Whole-cell proteome of Xylanibacter ruminicola KHP1 grown in defined medium without cobalamin [1-225 of 1351]

Xylanibacter ruminicola is an abundant rumen bacterium that ferments sugars to succinate, acetate and, when cobalamin (vitamin B12) is available, propionate through the succinate pathway. Strain KHP1 was grown anaerobically in a defined medium without added cobalamin, and cultures were harvested in late log phase and flash-frozen. Whole cultures were lysed by bead beating, and proteins were identified against the strain's own predicted proteome.

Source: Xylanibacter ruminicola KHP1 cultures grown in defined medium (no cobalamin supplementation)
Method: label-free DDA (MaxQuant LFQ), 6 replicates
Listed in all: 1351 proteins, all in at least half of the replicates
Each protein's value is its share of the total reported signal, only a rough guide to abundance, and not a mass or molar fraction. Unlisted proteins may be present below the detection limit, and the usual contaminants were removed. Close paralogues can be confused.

| Rank | Id | Protein name | Share (ppm) | Seen in |
| --- | --- | --- | --- | --- |
| 1 | QVJ80473.1 | type I glyceraldehyde-3-phosphate dehydrogenase | 48000 | 6/6 |
| 2 | QVJ81986.1 | OmpA family protein | 30000 | 6/6 |
| 3 | QVJ81985.1 | hypothetical protein J4031_06410 | 28000 | 6/6 |
| 4 | QVJ80065.1 | elongation factor Tu | 24000 | 6/6 |
| 5 | QVJ80679.1 | winged helix-turn-helix domain-containing protein | 17000 | 6/6 |
| 6 | QVJ80071.1 | 50S ribosomal protein L7/L12 | 14000 | 6/6 |
| 7 | QVJ80284.1 | RagB/SusD family nutrient uptake outer membrane protein | 11000 | 6/6 |
| 8 | QVJ79957.1 | phosphoenolpyruvate carboxykinase (ATP) | 10000 | 6/6 |
| 9 | QVJ81374.1 | GGGtGRT protein | 10000 | 6/6 |
| 10 | QVJ80285.1 | TonB-dependent receptor | 9400 | 6/6 |
| 11 | QVJ80145.1 | class II fructose-1,6-bisphosphate aldolase | 9300 | 6/6 |
| 12 | QVJ79936.1 | HU family DNA-binding protein | 9300 | 6/6 |
| 13 | QVJ80111.1 | 30S ribosomal protein S5 | 9200 | 6/6 |
| 14 | QVJ80895.1 | NADP-specific glutamate dehydrogenase | 8000 | 6/6 |
| 15 | QVJ81461.1 | 50S ribosomal protein L20 | 7900 | 6/6 |
| 16 | QVJ79629.1 | elongation factor Ts | 7600 | 6/6 |
| 17 | QVJ80258.1 | MotA/TolQ/ExbB proton channel family protein | 7300 | 6/6 |
| 18 | QVJ80856.1 | hypothetical protein J4031_00200 | 6600 | 6/6 |
| 19 | QVJ79711.1 | beta-ketoacyl-ACP synthase II | 6400 | 6/6 |
| 20 | QVJ80096.1 | 50S ribosomal protein L23 | 6200 | 6/6 |
| 21 | QVJ80076.1 | elongation factor G | 6100 | 6/6 |
| 22 | QVJ80068.1 | 50S ribosomal protein L11 | 5800 | 6/6 |
| 23 | QVJ81441.1 | 30S ribosomal protein S6 | 5600 | 6/6 |
| 24 | QVJ80077.1 | 30S ribosomal protein S10 | 5600 | 6/6 |
| 25 | QVJ80098.1 | 30S ribosomal protein S19 | 5500 | 6/6 |
| 26 | QVJ80109.1 | 50S ribosomal protein L6 | 5400 | 6/6 |
| 27 | QVJ80106.1 | 50S ribosomal protein L5 | 5400 | 6/6 |
| 28 | QVJ79632.1 | 50S ribosomal protein L13 | 5300 | 6/6 |
| 29 | QVJ81270.1 | diphosphate--fructose-6-phosphate 1-phosphotransferase | 5300 | 6/6 |
| 30 | QVJ80105.1 | 50S ribosomal protein L24 | 5200 | 6/6 |
| 31 | QVJ79631.1 | 30S ribosomal protein S9 | 5100 | 6/6 |
| 32 | QVJ80108.1 | 30S ribosomal protein S8 | 5000 | 6/6 |
| 33 | QVJ80069.1 | 50S ribosomal protein L1 | 4900 | 6/6 |
| 34 | QVJ80110.1 | 50S ribosomal protein L18 | 4900 | 6/6 |
| 35 | QVJ81375.1 | hypothetical protein J4031_03020 | 4900 | 6/6 |
| 36 | QVJ80075.1 | 30S ribosomal protein S7 | 4800 | 6/6 |
| 37 | QVJ80248.1 | 50S ribosomal protein L19 | 4800 | 6/6 |
| 38 | QVJ80095.1 | 50S ribosomal protein L4 | 4800 | 6/6 |
| 39 | QVJ80100.1 | 30S ribosomal protein S3 | 4600 | 6/6 |
| 40 | QVJ80894.1 | 30S ribosomal protein S1 | 4500 | 6/6 |
| 41 | QVJ80104.1 | 50S ribosomal protein L14 | 4500 | 6/6 |
| 42 | QVJ80171.1 | electron transfer flavoprotein subunit beta/FixA family protein | 4500 | 6/6 |
| 43 | QVJ80509.1 | phosphoglycerate kinase | 4500 | 6/6 |
| 44 | QVJ80097.1 | 50S ribosomal protein L2 | 4500 | 6/6 |
| 45 | QVJ80122.1 | 50S ribosomal protein L17 | 4400 | 6/6 |
| 46 | QVJ80094.1 | 50S ribosomal protein L3 | 4400 | 6/6 |
| 47 | QVJ80174.1 | acyl-CoA dehydrogenase family protein | 4400 | 6/6 |
| 48 | QVJ79934.1 | protein translocase subunit SecDF | 4300 | 6/6 |
| 49 | QVJ79630.1 | 30S ribosomal protein S2 | 4200 | 6/6 |
| 50 | QVJ80120.1 | 30S ribosomal protein S4 | 4200 | 6/6 |
| 51 | QVJ80880.1 | acyl-CoA carboxylase subunit beta | 3900 | 6/6 |
| 52 | QVJ80103.1 | 30S ribosomal protein S17 | 3900 | 6/6 |
| 53 | QVJ80074.1 | 30S ribosomal protein S12 | 3900 | 6/6 |
| 54 | QVJ80107.1 | 30S ribosomal protein S14 | 3800 | 6/6 |
| 55 | QVJ80070.1 | 50S ribosomal protein L10 | 3800 | 6/6 |
| 56 | QVJ80606.1 | 30S ribosomal protein S16 | 3700 | 6/6 |
| 57 | QVJ79710.1 | acyl carrier protein | 3700 | 6/6 |
| 58 | QVJ80875.1 | pyruvate:ferredoxin (flavodoxin) oxidoreductase | 3700 | 6/6 |
| 59 | QVJ81362.1 | 50S ribosomal protein L21 | 3700 | 6/6 |
| 60 | QVJ80172.1 | electron transfer flavoprotein subunit alpha/FixB family protein | 3600 | 6/6 |
| 61 | QVJ81086.1 | 3-phosphoserine/phosphohydroxythreonine transaminase | 3600 | 6/6 |
| 62 | QVJ81439.1 | 50S ribosomal protein L9 | 3600 | 6/6 |
| 63 | QVJ81745.1 | 50S ribosomal protein L25/general stress protein Ctc | 3600 | 6/6 |
| 64 | QVJ81103.1 | trypsin-like peptidase domain-containing protein | 3600 | 6/6 |
| 65 | QVJ80101.1 | 50S ribosomal protein L16 | 3500 | 6/6 |
| 66 | QVJ80991.1 | SusC/RagA family TonB-linked outer membrane protein | 3400 | 6/6 |
| 67 | QVJ81313.1 | 50S ribosomal protein L28 | 3400 | 6/6 |
| 68 | QVJ80371.1 | glucose-6-phosphate isomerase | 3300 | 6/6 |
| 69 | QVJ82045.1 | FKBP-type peptidyl-prolyl cis-trans isomerase | 3300 | 6/6 |
| 70 | QVJ79830.1 | fumarate reductase/succinate dehydrogenase flavoprotein subunit | 3300 | 6/6 |
| 71 | QVJ81854.1 | 30S ribosomal protein S15 | 3300 | 6/6 |
| 72 | QVJ80255.1 | energy transducer TonB | 3100 | 6/6 |
| 73 | QVJ81157.1 | SurA N-terminal domain-containing protein | 3000 | 6/6 |
| 74 | QVJ79622.1 | hypothetical protein J4031_07740 | 2900 | 6/6 |
| 75 | QVJ81390.1 | alpha-glucan family phosphorylase | 2900 | 6/6 |
| 76 | QVJ80796.1 | UDP-glucose/GDP-mannose dehydrogenase family protein | 2900 | 6/6 |
| 77 | QVJ81440.1 | 30S ribosomal protein S18 | 2800 | 6/6 |
| 78 | QVJ82216.1 | TonB-dependent receptor | 2700 | 6/6 |
| 79 | QVJ80061.1 | malate dehydrogenase | 2700 | 6/6 |
| 80 | QVJ80121.1 | DNA-directed RNA polymerase subunit alpha | 2600 | 6/6 |
| 81 | QVJ80062.1 | 30S ribosomal protein S21 | 2600 | 6/6 |
| 82 | QVJ81959.1 | IMP dehydrogenase | 2600 | 6/6 |
| 83 | QVJ79745.1 | fucose isomerase | 2600 | 6/6 |
| 84 | QVJ81000.1 | 3-methyl-2-oxobutanoate dehydrogenase subunit VorB | 2600 | 6/6 |
| 85 | QVJ81081.1 | OmpA family protein | 2500 | 6/6 |
| 86 | QVJ79973.1 | 2-oxoacid:acceptor oxidoreductase subunit alpha | 2500 | 6/6 |
| 87 | QVJ80099.1 | 50S ribosomal protein L22 | 2500 | 6/6 |
| 88 | QVJ80118.1 | 30S ribosomal protein S13 | 2500 | 6/6 |
| 89 | QVJ81298.1 | OmpH family outer membrane protein | 2500 | 6/6 |
| 90 | QVJ81700.1 | 3-oxoacyl-[acyl-carrier-protein] reductase | 2400 | 6/6 |
| 91 | QVJ80980.1 | bifunctional 3-deoxy-7-phosphoheptulonate synthase/chorismate mutase type II | 2400 | 6/6 |
| 92 | QVJ79902.1 | 30S ribosomal protein S20 | 2400 | 6/6 |
| 93 | QVJ80990.1 | SusD/RagB family nutrient-binding outer membrane lipoprotein | 2400 | 6/6 |
| 94 | QVJ79862.1 | tetratricopeptide repeat protein | 2400 | 6/6 |
| 95 | QVJ80805.1 | hypothetical protein J4031_14200 | 2300 | 6/6 |
| 96 | QVJ80928.1 | ATP synthase F0 subunit C | 2300 | 3/6 |
| 97 | QVJ80769.1 | type B 50S ribosomal protein L31 | 2300 | 6/6 |
| 98 | QVJ80314.1 | efflux RND transporter periplasmic adaptor subunit | 2300 | 6/6 |
| 99 | QVJ81363.1 | 50S ribosomal protein L27 | 2300 | 6/6 |
| 100 | QVJ80112.1 | 50S ribosomal protein L30 | 2200 | 6/6 |
| 101 | QVJ81738.1 | oxaloacetate decarboxylase | 2200 | 6/6 |
| 102 | QVJ80612.1 | pyruvate, phosphate dikinase | 2200 | 6/6 |
| 103 | QVJ82188.1 | threonine--tRNA ligase | 2200 | 6/6 |
| 104 | QVJ81425.1 | serine hydroxymethyltransferase | 2200 | 6/6 |
| 105 | QVJ81910.1 | molecular chaperone DnaK | 2200 | 6/6 |
| 106 | QVJ82035.1 | DNA-binding protein | 2200 | 6/6 |
| 107 | QVJ81069.1 | phospho-sugar mutase | 2200 | 6/6 |
| 108 | QVJ79720.1 | TonB-dependent receptor | 2200 | 6/6 |
| 109 | QVJ80212.1 | CTP synthase | 2100 | 6/6 |
| 110 | QVJ81467.1 | SPOR domain-containing protein | 2100 | 6/6 |
| 111 | QVJ81963.1 | trigger factor | 2100 | 6/6 |
| 112 | QVJ79633.1 | polyribonucleotide nucleotidyltransferase | 2100 | 6/6 |
| 113 | QVJ80073.1 | DNA-directed RNA polymerase subunit beta | 2000 | 6/6 |
| 114 | QVJ81628.1 | transketolase | 2000 | 6/6 |
| 115 | QVJ82187.1 | response regulator transcription factor | 2000 | 6/6 |
| 116 | QVJ80855.1 | NADH:ubiquinone reductase (Na(+)-transporting) subunit F | 1900 | 6/6 |
| 117 | QVJ80072.1 | DNA-directed RNA polymerase subunit beta | 1900 | 6/6 |
| 118 | QVJ81262.1 | family 10 glycosylhydrolase | 1900 | 6/6 |
| 119 | QVJ81462.1 | 50S ribosomal protein L35 | 1800 | 6/6 |
| 120 | QVJ81088.1 | 3-phosphoglycerate dehydrogenase | 1800 | 6/6 |
| 121 | QVJ81498.1 | ketol-acid reductoisomerase | 1800 | 6/6 |
| 122 | QVJ80748.1 | rubrerythrin family protein | 1800 | 6/6 |
| 123 | QVJ80896.1 | NADP-dependent malic enzyme | 1800 | 6/6 |
| 124 | QVJ81596.1 | galactose mutarotase | 1800 | 6/6 |
| 125 | QVJ81780.1 | tetratricopeptide repeat protein | 1800 | 6/6 |
| 126 | QVJ80113.1 | 50S ribosomal protein L15 | 1800 | 6/6 |
| 127 | QVJ80253.1 | tetratricopeptide repeat protein | 1800 | 6/6 |
| 128 | QVJ80102.1 | 50S ribosomal protein L29 | 1800 | 6/6 |
| 129 | QVJ79831.1 | succinate dehydrogenase/fumarate reductase iron-sulfur subunit | 1800 | 6/6 |
| 130 | QVJ79890.1 | 2,3-bisphosphoglycerate-independent phosphoglycerate mutase | 1700 | 6/6 |
| 131 | QVJ80572.1 | preprotein translocase subunit SecG | 1700 | 6/6 |
| 132 | QVJ80702.1 | valine--tRNA ligase | 1700 | 6/6 |
| 133 | QVJ80119.1 | 30S ribosomal protein S11 | 1700 | 6/6 |
| 134 | QVJ80858.1 | formate C-acetyltransferase | 1700 | 6/6 |
| 135 | QVJ80256.1 | biopolymer transporter ExbD | 1600 | 6/6 |
| 136 | QVJ80114.1 | preprotein translocase subunit SecY | 1600 | 6/6 |
| 137 | QVJ81388.1 | ribose-phosphate pyrophosphokinase | 1600 | 6/6 |
| 138 | QVJ80574.1 | DUF349 domain-containing protein | 1600 | 6/6 |
| 139 | QVJ80624.1 | HlyD family efflux transporter periplasmic adaptor subunit | 1600 | 6/6 |
| 140 | QVJ82032.1 | glycine--tRNA ligase | 1600 | 6/6 |
| 141 | QVJ80310.1 | HD domain-containing protein | 1600 | 6/6 |
| 142 | QVJ80889.1 | sigma-70 family RNA polymerase sigma factor | 1500 | 6/6 |
| 143 | QVJ81138.1 | DNA polymerase III subunit beta | 1500 | 6/6 |
| 144 | QVJ81746.1 | preprotein translocase subunit YajC | 1500 | 6/6 |
| 145 | QVJ80297.1 | hypothetical protein J4031_11455 | 1500 | 6/6 |
| 146 | QVJ80296.1 | SusC/RagA family TonB-linked outer membrane protein | 1500 | 6/6 |
| 147 | QVJ80931.1 | F0F1 ATP synthase subunit alpha | 1500 | 6/6 |
| 148 | QVJ81690.1 | chaperonin GroEL | 1500 | 6/6 |
| 149 | QVJ79881.1 | transcription termination/antitermination protein NusA | 1500 | 6/6 |
| 150 | QVJ81493.1 | aminopeptidase | 1500 | 6/6 |
| 151 | QVJ80472.1 | large-conductance mechanosensitive channel protein MscL | 1400 | 6/6 |
| 152 | QVJ82167.1 | TonB-dependent receptor | 1400 | 6/6 |
| 153 | QVJ82096.1 | O-acetylhomoserine aminocarboxypropyltransferase/cysteine synthase | 1400 | 6/6 |
| 154 | QVJ80739.1 | GDP-mannose 4,6-dehydratase | 1400 | 6/6 |
| 155 | QVJ80678.1 | aspartate--tRNA ligase | 1400 | 6/6 |
| 156 | QVJ81162.1 | preprotein translocase subunit SecA | 1400 | 6/6 |
| 157 | QVJ80925.1 | F0F1 ATP synthase subunit beta | 1400 | 6/6 |
| 158 | QVJ81598.1 | galactokinase | 1300 | 6/6 |
| 159 | QVJ80981.1 | prephenate dehydrogenase | 1300 | 6/6 |
| 160 | QVJ81981.1 | alanine--tRNA ligase | 1300 | 6/6 |
| 161 | QVJ81858.1 | fumarate hydratase | 1300 | 6/6 |
| 162 | QVJ81968.1 | STAS domain-containing protein | 1300 | 6/6 |
| 163 | QVJ80441.1 | rod shape-determining protein | 1300 | 6/6 |
| 164 | QVJ80623.1 | TolC family protein | 1300 | 6/6 |
| 165 | QVJ80979.1 | aminotransferase class I/II-fold pyridoxal phosphate-dependent enzyme | 1200 | 6/6 |
| 166 | QVJ79880.1 | translation initiation factor IF-2 | 1200 | 6/6 |
| 167 | QVJ81560.1 | SDR family oxidoreductase | 1200 | 6/6 |
| 168 | QVJ80851.1 | Na(+)-translocating NADH-quinone reductase subunit A | 1200 | 6/6 |
| 169 | QVJ81501.1 | C1 family peptidase | 1200 | 6/6 |
| 170 | QVJ80281.1 | RagB/SusD family nutrient uptake outer membrane protein | 1200 | 6/6 |
| 171 | QVJ81070.1 | isoleucine--tRNA ligase | 1200 | 6/6 |
| 172 | QVJ79760.1 | DUF4465 domain-containing protein | 1200 | 6/6 |
| 173 | QVJ81097.1 | hemin receptor | 1200 | 6/6 |
| 174 | QVJ81568.1 | aspartate kinase | 1200 | 6/6 |
| 175 | QVJ79952.1 | OmpH family outer membrane protein | 1200 | 6/6 |
| 176 | QVJ80144.1 | family 43 glycosylhydrolase | 1200 | 6/6 |
| 177 | QVJ81511.1 | HalX domain-containing protein | 1100 | 6/6 |
| 178 | QVJ80469.1 | nucleotidyltransferase family protein | 1100 | 6/6 |
| 179 | QVJ82299.1 | outer membrane beta-barrel protein | 1100 | 6/6 |
| 180 | QVJ80247.1 | phosphoribosylaminoimidazolecarboxamide formyltransferase | 1100 | 6/6 |
| 181 | QVJ81248.1 | hypothetical protein J4031_02335 | 1100 | 6/6 |
| 182 | QVJ81359.1 | acyl-ACP--UDP-N-acetylglucosamine O-acyltransferase | 1100 | 6/6 |
| 183 | QVJ80167.1 | diaminopimelate dehydrogenase | 1100 | 6/6 |
| 184 | QVJ79668.1 | RagB/SusD family nutrient uptake outer membrane protein | 1100 | 6/6 |
| 185 | QVJ81043.1 | PD40 domain-containing protein | 1100 | 6/6 |
| 186 | QVJ79944.1 | insulinase family protein | 1100 | 6/6 |
| 187 | QVJ81170.1 | sugar kinase | 1100 | 6/6 |
| 188 | QVJ81296.1 | aminoacyl-histidine dipeptidase | 1100 | 6/6 |
| 189 | QVJ81386.1 | ACP S-malonyltransferase | 1100 | 6/6 |
| 190 | QVJ80295.1 | SusD/RagB family nutrient-binding outer membrane lipoprotein | 1100 | 6/6 |
| 191 | QVJ81002.1 | 2-oxoacid:acceptor oxidoreductase family protein | 1100 | 6/6 |
| 192 | QVJ81766.1 | ribonuclease Y | 1100 | 6/6 |
| 193 | QVJ81918.1 | RNA-binding S4 domain-containing protein | 1000 | 6/6 |
| 194 | QVJ80315.1 | efflux RND transporter permease subunit | 1000 | 6/6 |
| 195 | QVJ80743.1 | glutamine--tRNA ligase/YqeY domain fusion protein | 1000 | 6/6 |
| 196 | QVJ81855.1 | translational GTPase TypA | 1000 | 6/6 |
| 197 | QVJ81915.1 | phenylacetate--CoA ligase | 1000 | 6/6 |
| 198 | QVJ81454.1 | M13 family metallopeptidase | 1000 | 6/6 |
| 199 | QVJ80520.1 | hypothetical protein J4031_12645 | 1000 | 6/6 |
| 200 | QVJ82102.1 | protoporphyrinogen oxidase | 1000 | 6/6 |
| 201 | QVJ80457.1 | lysine--tRNA ligase | 1000 | 6/6 |
| 202 | QVJ80067.1 | transcription termination/antitermination factor NusG | 1000 | 6/6 |
| 203 | QVJ80282.1 | SusC/RagA family TonB-linked outer membrane protein | 1000 | 6/6 |
| 204 | QVJ81145.1 | UDP-glucose 4-epimerase GalE | 990 | 6/6 |
| 205 | QVJ81631.1 | ATP phosphoribosyltransferase | 990 | 6/6 |
| 206 | QVJ81364.1 | serine--tRNA ligase | 990 | 6/6 |
| 207 | QVJ80293.1 | hypothetical protein J4031_11435 | 970 | 6/6 |
| 208 | QVJ79980.1 | acetate kinase | 970 | 6/6 |
| 209 | QVJ81216.1 | adenylosuccinate synthase | 970 | 6/6 |
| 210 | QVJ79797.1 | LemA family protein | 950 | 6/6 |
| 211 | QVJ81584.1 | aminotransferase class I/II-fold pyridoxal phosphate-dependent enzyme | 940 | 6/6 |
| 212 | QVJ80825.1 | inositol-3-phosphate synthase | 930 | 6/6 |
| 213 | QVJ81807.1 | branched-chain amino acid aminotransferase | 930 | 6/6 |
| 214 | QVJ81496.1 | amidophosphoribosyltransferase | 920 | 6/6 |
| 215 | QVJ81860.1 | glucosamine-6-phosphate deaminase | 920 | 6/6 |
| 216 | QVJ81463.1 | translation initiation factor IF-3 | 910 | 6/6 |
| 217 | QVJ80700.1 | glutamine synthetase III | 910 | 6/6 |
| 218 | QVJ81093.1 | carbamoyl-phosphate synthase (glutamine-hydrolyzing) large subunit | 890 | 6/6 |
| 219 | QVJ81122.1 | YebC/PmpR family DNA-binding transcriptional regulator | 890 | 6/6 |
| 220 | QVJ81183.1 | glutamine--fructose-6-phosphate transaminase (isomerizing) | 890 | 6/6 |
| 221 | QVJ79943.1 | methionine adenosyltransferase | 890 | 6/6 |
| 222 | QVJ81474.1 | phenylalanine--tRNA ligase subunit alpha | 890 | 6/6 |
| 223 | QVJ80129.1 | O-acetylhomoserine aminocarboxypropyltransferase/cysteine synthase | 880 | 6/6 |
| 224 | QVJ80886.1 | SPFH/Band 7/PHB domain protein | 880 | 6/6 |
| 225 | QVJ81054.1 | sirohydrochlorin cobaltochelatase | 870 | 6/6 |

Glycolytic enzymes lead the list, with glyceraldehyde-3-phosphate dehydrogenase, fructose-bisphosphate aldolase and phosphoglycerate kinase among them, alongside elongation factors and many ribosomal proteins as expected for growing cells. Outer-membrane proteins typical of Bacteroidota are also prominent, including an OmpA-family protein and a SusD-like nutrient-uptake protein paired with its TonB-dependent receptor. ATP-dependent phosphoenolpyruvate carboxykinase, which feeds carbon into the succinate pathway, ranks high even without cobalamin.